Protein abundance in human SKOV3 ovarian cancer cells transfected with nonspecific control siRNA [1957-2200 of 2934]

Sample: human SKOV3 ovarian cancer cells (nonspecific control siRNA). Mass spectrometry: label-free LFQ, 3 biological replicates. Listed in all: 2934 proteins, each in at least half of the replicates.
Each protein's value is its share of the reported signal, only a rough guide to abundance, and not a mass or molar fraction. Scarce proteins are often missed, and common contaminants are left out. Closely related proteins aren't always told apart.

- PMPCB – Mitochondrial-processing peptidase subunit beta; 33 ppm
- SH3GLB1 – Endophilin-B1; 33 ppm
- GRSF1 – G-rich sequence factor 1; 33 ppm
- INPPL1 – Phosphatidylinositol 3,4,5-trisphosphate 5-phosphatase 2; 33 ppm
- EYA3 – Protein phosphatase EYA3; 33 ppm
- SCAMP3 – Secretory carrier-associated membrane protein 3; 33 ppm
- NHLRC2 – NHL repeat-containing protein 2; 33 ppm
- ZRANB2 – Zinc finger Ran-binding domain-containing protein 2; 33 ppm
- PCM1 – Pericentriolar material 1 protein; 33 ppm
- CERT1 – Ceramide transfer protein; 33 ppm
- GFM1 – Elongation factor G, mitochondrial; 33 ppm
- NDUFB8 – NADH dehydrogenase [ubiquinone] 1 beta subcomplex subunit 8, mitochondrial; 33 ppm
- RAP1A – Ras-related protein Rap-1A; 33 ppm
- PRKACA – cAMP-dependent protein kinase catalytic subunit alpha; 33 ppm
- PDPR – Pyruvate dehydrogenase phosphatase regulatory subunit, mitochondrial; 33 ppm
- MEAK7 – MTOR-associated protein MEAK7; 33 ppm
- SPIN1 – Spindlin-1; 33 ppm
- ELMOD2 – ELMO domain-containing protein 2; 33 ppm
- UROD – Uroporphyrinogen decarboxylase; 32 ppm
- BMS1 – Ribosome biogenesis protein BMS1 homolog; 32 ppm
- GNA13 – Guanine nucleotide-binding protein subunit alpha-13; 32 ppm
- HEXIM1 – Protein HEXIM1; 32 ppm
- EIF2B5 – Translation initiation factor eIF2B subunit epsilon; 32 ppm
- CNN3 – Calponin-3; 32 ppm
- MOB4 – MOB-like protein phocein; 32 ppm
- TMEM192 – Transmembrane protein 192; 32 ppm
- EGFR – Epidermal growth factor receptor; 32 ppm
- RAB9A – Ras-related protein Rab-9A; 32 ppm
- TBC1D15 – TBC1 domain family member 15; 32 ppm
- SNRNP40 – U5 small nuclear ribonucleoprotein 40 kDa protein; 32 ppm
- DDX39A – ATP-dependent RNA helicase DDX39A; 32 ppm
- DCXR – L-xylulose reductase; 32 ppm
- SH3KBP1 – SH3 domain-containing kinase-binding protein 1; 32 ppm
- STAT6 – Signal transducer and activator of transcription 6; 32 ppm
- UBQLN4 – Ubiquilin-4; 32 ppm
- MRPS31 – Small ribosomal subunit protein mS31; 32 ppm
- RBM10 – RNA-binding protein 10; 31 ppm
- AGK – Acylglycerol kinase, mitochondrial; 31 ppm
- SERPINB8 – Serpin B8; 31 ppm
- WDR12 – Ribosome biogenesis protein WDR12; 31 ppm
- QTRT1 – Queuine tRNA-ribosyltransferase catalytic subunit 1; 31 ppm
- MRPL39 – Large ribosomal subunit protein mL39; 31 ppm
- MRPL22 – Large ribosomal subunit protein uL22m; 31 ppm
- ALDH3A1 – Aldehyde dehydrogenase, dimeric NADP-preferring; 31 ppm
- YKT6 – Synaptobrevin homolog YKT6; 31 ppm
- WDR45B – WD repeat domain phosphoinositide-interacting protein 3; 31 ppm, found in 2 of 3
- CDS2 – Phosphatidate cytidylyltransferase 2; 31 ppm
- BAZ1B – Tyrosine-protein kinase BAZ1B; 31 ppm, found in 2 of 3
- EXOC7 – Exocyst complex component 7; 31 ppm
- BID – BH3-interacting domain death agonist; 31 ppm
- P4HA2 – Prolyl 4-hydroxylase subunit alpha-2; 31 ppm
- IST1 – IST1 homolog; 31 ppm
- PON2 – Serum paraoxonase/arylesterase 2; 31 ppm
- NTPCR – Cancer-related nucleoside-triphosphatase; 31 ppm
- PPM1A – Protein phosphatase 1A; 31 ppm
- MMUT – Methylmalonyl-CoA mutase, mitochondrial; 31 ppm
- ZNF326 – DBIRD complex subunit ZNF326; 30 ppm, found in 2 of 3
- NECAP2 – Adaptin ear-binding coat-associated protein 2; 30 ppm, found in 2 of 3
- KIF2A – Kinesin-like protein KIF2A; 30 ppm
- KDM3B – Lysine-specific demethylase 3B; 30 ppm
- TMF1 – TATA element modulatory factor; 30 ppm
- NT5C3A – Cytosolic 5'-nucleotidase 3A; 30 ppm
- DYRK1A – Dual specificity tyrosine-phosphorylation-regulated kinase 1A; 30 ppm, found in 2 of 3
- NIFK – MKI67 FHA domain-interacting nucleolar phosphoprotein; 30 ppm
- NHSL3 – NHS-like protein 3; 30 ppm
- TRIM47 – E3 ubiquitin-protein ligase TRIM47; 30 ppm
- SMARCE1 – SWI/SNF-related matrix-associated actin-dependent regulator of chromatin subfamily E member 1; 30 ppm
- ACOT1/ACOT2 – Acyl-coenzyme A thioesterase 1; 30 ppm
- PPIC – Peptidyl-prolyl cis-trans isomerase C; 30 ppm
- CNTNAP5 – Contactin-associated protein-like 5; 30 ppm
- TJP2 – Tight junction protein 2; 30 ppm
- MRPL11 – Large ribosomal subunit protein uL11m; 30 ppm
- ACADSB – Short/branched chain specific acyl-CoA dehydrogenase, mitochondrial; 30 ppm
- RBM14 – RNA-binding protein 14; 30 ppm
- GABPA – GA-binding protein alpha chain; 30 ppm
- TASOR – Protein TASOR; 30 ppm
- ATXN10 – Ataxin-10; 30 ppm
- BRK1 – Protein BRICK1; 30 ppm
- ZC3H11A – Zinc finger CCCH domain-containing protein 11A; 30 ppm
- TMX3 – Protein disulfide-isomerase TMX3; 30 ppm
- GTPBP4 – GTP-binding protein 4; 30 ppm
- NDUFB3 – NADH dehydrogenase [ubiquinone] 1 beta subcomplex subunit 3; 30 ppm
- PRKAB1 – 5'-AMP-activated protein kinase subunit beta-1; 30 ppm
- PTP4A2 – Protein tyrosine phosphatase type IVA 2; 30 ppm
- HDHD5 – Haloacid dehalogenase-like hydrolase domain-containing 5; 30 ppm, found in 2 of 3
- PAX8 – Paired box protein Pax-8; 30 ppm
- RAB35 – Ras-related protein Rab-35; 30 ppm, found in 2 of 3
- SCCPDH – Saccharopine dehydrogenase-like oxidoreductase; 30 ppm
- SNRPE – Small nuclear ribonucleoprotein E; 29 ppm
- L2HGDH – L-2-hydroxyglutarate dehydrogenase, mitochondrial; 29 ppm
- GAR1 – H/ACA ribonucleoprotein complex subunit 1; 29 ppm
- PTRHD1 – Putative peptidyl-tRNA hydrolase PTRHD1; 29 ppm
- COX6A1 – Cytochrome c oxidase subunit 6A1, mitochondrial; 29 ppm, found in 2 of 3
- MCM2 – DNA replication licensing factor MCM2; 29 ppm
- FKBP8 – Peptidyl-prolyl cis-trans isomerase FKBP8; 29 ppm
- GOLGA4 – Golgin subfamily A member 4; 29 ppm
- LPCAT1 – Lysophosphatidylcholine acyltransferase 1; 29 ppm
- CHID1 – Chitinase domain-containing protein 1; 29 ppm
- PSME3IP1 – PSME3-interacting protein; 29 ppm
- CTSC – Dipeptidyl peptidase 1; 29 ppm
- PPP1R14B – Protein phosphatase 1 regulatory subunit 14B; 29 ppm
- NUP54 – Nucleoporin p54; 29 ppm
- SLC7A2 – Cationic amino acid transporter 2; 29 ppm
- KLC2 – Kinesin light chain 2; 29 ppm
- CUL1 – Cullin-1; 29 ppm
- TNPO2 – Transportin-2; 29 ppm
- ZNF638 – Zinc finger protein 638; 29 ppm
- IMPA2 – Inositol monophosphatase 2; 29 ppm
- NOL3 – Nucleolar protein 3; 29 ppm
- ARFGEF2 – Brefeldin A-inhibited guanine nucleotide-exchange protein 2; 29 ppm
- RELCH – RAB11-binding protein RELCH; 29 ppm
- SSH3 – Protein phosphatase Slingshot homolog 3; 28 ppm
- MSI2 – RNA-binding protein Musashi homolog 2; 28 ppm
- MMAB – Corrinoid adenosyltransferase MMAB; 28 ppm
- CHCHD2/CHCHD2P9 – Coiled-coil-helix-coiled-coil-helix domain-containing protein 2; 28 ppm
- WAPL – Wings apart-like protein homolog; 28 ppm
- ISG20 – Interferon-stimulated gene 20 kDa protein; 28 ppm
- MRPL23 – Large ribosomal subunit protein uL23m; 28 ppm
- CPSF1 – Cleavage and polyadenylation specificity factor subunit 1; 28 ppm
- SH2D4A – SH2 domain-containing protein 4A; 28 ppm
- PATL1 – Protein PAT1 homolog 1; 28 ppm
- BPNT2 – Golgi-resident adenosine 3',5'-bisphosphate 3'-phosphatase; 28 ppm
- EIF2B3 – Translation initiation factor eIF2B subunit gamma; 28 ppm
- SEPTIN10 – Septin-10; 28 ppm
- PIP4K2C – Phosphatidylinositol 5-phosphate 4-kinase type-2 gamma; 28 ppm, found in 2 of 3
- ARFGEF3 – Brefeldin A-inhibited guanine nucleotide-exchange protein 3; 28 ppm, found in 2 of 3
- SSH2 – Protein phosphatase Slingshot homolog 2; 28 ppm, found in 2 of 3
- WASF2 – Actin-binding protein WASF2; 28 ppm
- ALDH16A1 – Aldehyde dehydrogenase family 16 member A1; 28 ppm
- NAPG – Gamma-soluble NSF attachment protein; 28 ppm
- DDX18 – ATP-dependent RNA helicase DDX18; 28 ppm
- LSM8 – U6 snRNA-associated Sm-like protein LSm8; 28 ppm
- CTPS2 – CTP synthase 2; 27 ppm
- TM9SF4 – Transmembrane 9 superfamily member 4; 27 ppm
- MCFD2 – Multiple coagulation factor deficiency protein 2; 27 ppm
- ADD3 – Gamma-adducin; 27 ppm, found in 2 of 3
- GRB2 – Growth factor receptor-bound protein 2; 27 ppm
- BICD1 – Protein bicaudal D homolog 1; 27 ppm
- DDT/DDTL – D-dopachrome decarboxylase; 27 ppm, found in 2 of 3
- TOMM20 – Mitochondrial import receptor subunit TOM20 homolog; 27 ppm, found in 2 of 3
- COQ3 – Ubiquinone biosynthesis O-methyltransferase, mitochondrial; 27 ppm
- GCSH – Glycine cleavage system H protein, mitochondrial; 27 ppm
- CCDC134 – Coiled-coil domain-containing protein 134; 27 ppm
- PRRC2A – Protein PRRC2A; 27 ppm
- TBC1D5 – TBC1 domain family member 5; 27 ppm
- LAMTOR2 – Ragulator complex protein LAMTOR2; 27 ppm
- UBE2L6 – Ubiquitin/ISG15-conjugating enzyme E2 L6; 27 ppm
- PPP4R1 – Serine/threonine-protein phosphatase 4 regulatory subunit 1; 27 ppm
- DCUN1D1 – DCN1-like protein 1; 27 ppm
- UGT1A6 – UDP-glucuronosyltransferase 1A6; 27 ppm
- RAP2B – Ras-related protein Rap-2b; 27 ppm
- SMAD2 – Mothers against decapentaplegic homolog 2; 27 ppm
- MRPL43 – Large ribosomal subunit protein mL43; 27 ppm, found in 2 of 3
- DDX24 – ATP-dependent RNA helicase DDX24; 27 ppm
- TXLNA – Alpha-taxilin; 27 ppm
- CUL5 – Cullin-5; 27 ppm
- PSMD9 – 26S proteasome non-ATPase regulatory subunit 9; 27 ppm
- NDUFA6 – NADH dehydrogenase [ubiquinone] 1 alpha subcomplex subunit 6; 27 ppm
- DDAH2 – Putative hydrolase DDAH2; 26 ppm
- DDX54 – ATP-dependent RNA helicase DDX54; 26 ppm
- PPP3CA – Protein phosphatase 3 catalytic subunit alpha; 26 ppm
- ARMC10 – Armadillo repeat-containing protein 10; 26 ppm
- SRPK1 – SRSF protein kinase 1; 26 ppm
- SLC9A1 – Sodium/hydrogen exchanger 1; 26 ppm
- LSS – Lanosterol synthase; 26 ppm
- POR – NADPH--cytochrome P450 reductase; 26 ppm
- NDUFS4 – NADH dehydrogenase [ubiquinone] iron-sulfur protein 4, mitochondrial; 26 ppm, found in 2 of 3
- MGLL – Monoglyceride lipase; 26 ppm
- IFT25 – Intraflagellar transport protein 25 homolog; 26 ppm
- RFC3 – Replication factor C subunit 3; 26 ppm
- PKN2 – Serine/threonine-protein kinase N2; 26 ppm
- RFC2 – Replication factor C subunit 2; 26 ppm
- TRMT10C – tRNA methyltransferase 10 homolog C; 26 ppm
- GFM2 – Ribosome-releasing factor 2, mitochondrial; 26 ppm
- MRPL50 – Large ribosomal subunit protein mL50; 26 ppm
- MAPT – Microtubule-associated protein tau; 26 ppm
- MCM3 – DNA replication licensing factor MCM3; 26 ppm
- NOP14 – Nucleolar protein 14; 26 ppm
- CLPB – Mitochondrial disaggregase; 26 ppm
- PPP5C – Serine/threonine-protein phosphatase 5; 26 ppm
- ADPGK – ADP-dependent glucokinase; 26 ppm
- MYCBP – c-Myc-binding protein; 26 ppm, found in 2 of 3
- RESF1 – Retroelement silencing factor 1; 26 ppm
- NR3C1 – Glucocorticoid receptor; 26 ppm
- RPAP3 – RNA polymerase II-associated protein 3; 25 ppm
- GSK3A – Glycogen synthase kinase-3 alpha; 25 ppm
- UBAP1 – Ubiquitin-associated protein 1; 25 ppm
- COPS7B – COP9 signalosome complex subunit 7b; 25 ppm
- CASP6 – Caspase-6; 25 ppm
- SHMT1 – Serine hydroxymethyltransferase, cytosolic; 25 ppm
- MCM7 – DNA replication licensing factor MCM7; 25 ppm
- SYNJ2BP – Synaptojanin-2-binding protein; 25 ppm
- PPME1 – Protein phosphatase methylesterase 1; 25 ppm, found in 2 of 3
- DDX47 – Probable ATP-dependent RNA helicase DDX47; 25 ppm
- TRIM2 – Tripartite motif-containing protein 2; 25 ppm
- TOLLIP – Toll-interacting protein; 25 ppm
- SIRT5 – NAD-dependent protein deacylase sirtuin-5, mitochondrial; 25 ppm
- LSR – Lipolysis-stimulated lipoprotein receptor; 25 ppm
- ARFGAP1 – ADP-ribosylation factor GTPase-activating protein 1; 25 ppm
- USP15 – Ubiquitin carboxyl-terminal hydrolase 15; 25 ppm
- NUDT4 – Diphosphoinositol polyphosphate phosphohydrolase 2; 25 ppm
- NEDD1 – Protein NEDD1; 25 ppm
- CDK11B/CDK11A – Cyclin-dependent kinase 11B; 25 ppm
- ZNF687 – Zinc finger protein 687; 24 ppm
- LIG3 – DNA ligase 3; 24 ppm
- NAGA – Alpha-N-acetylgalactosaminidase; 24 ppm
- PRAF2 – PRA1 family protein 2; 24 ppm
- SDF4 – 45 kDa calcium-binding protein; 24 ppm
- FTH1 – Ferritin heavy chain; 24 ppm
- PRXL2A – Peroxiredoxin-like 2A; 24 ppm
- CRTAP – Cartilage-associated protein; 24 ppm
- EMC2 – ER membrane protein complex subunit 2; 24 ppm
- UBA5 – Ubiquitin-like modifier-activating enzyme 5; 24 ppm
- PXN – Paxillin; 24 ppm
- YAP1 – Transcriptional coactivator YAP1; 24 ppm
- NOL9 – Polynucleotide 5'-hydroxyl-kinase NOL9; 24 ppm
- BCR – Breakpoint cluster region protein; 24 ppm, found in 2 of 3
- RPF2 – Ribosome production factor 2 homolog; 24 ppm
- ILKAP – Integrin-linked kinase-associated serine/threonine phosphatase 2C; 24 ppm
- KRAS – GTPase KRas; 24 ppm, found in 2 of 3
- PACS1 – Phosphofurin acidic cluster sorting protein 1; 24 ppm
- STAMBP – STAM-binding protein; 24 ppm
- SNTB1 – Beta-1-syntrophin; 24 ppm
- PTRH2 – Peptidyl-tRNA hydrolase 2, mitochondrial; 24 ppm
- FXR2 – RNA-binding protein FXR2; 24 ppm
- HOOK3 – Protein Hook homolog 3; 24 ppm
- EXOC2 – Exocyst complex component 2; 24 ppm
- OSGEP – tRNA N6-adenosine threonylcarbamoyltransferase; 24 ppm
- KYNU – Kynureninase; 24 ppm
- MIA3 – Transport and Golgi organization protein 1 homolog; 24 ppm, found in 2 of 3
- DNAJC10 – DnaJ homolog subfamily C member 10; 24 ppm
- DNAJB6 – DnaJ homolog subfamily B member 6; 24 ppm
- MSH6 – DNA mismatch repair protein Msh6; 24 ppm
- HDHD3 – Haloacid dehalogenase-like hydrolase domain-containing protein 3; 24 ppm
- CHMP4A – Charged multivesicular body protein 4a; 24 ppm
- ATXN2 – Ataxin-2; 24 ppm
- MRPS35 – Small ribosomal subunit protein mS35; 24 ppm
- JMY – Junction-mediating and -regulatory protein; 24 ppm
- NUDCD1 – NudC domain-containing protein 1; 24 ppm
- UPP1 – Uridine phosphorylase 1; 24 ppm
- SAP30BP – SAP30-binding protein; 24 ppm
- STXBP1 – Syntaxin-binding protein 1; 23 ppm
- CLMN – Calmin; 23 ppm
- HERC5 – E3 ISG15--protein ligase HERC5; 23 ppm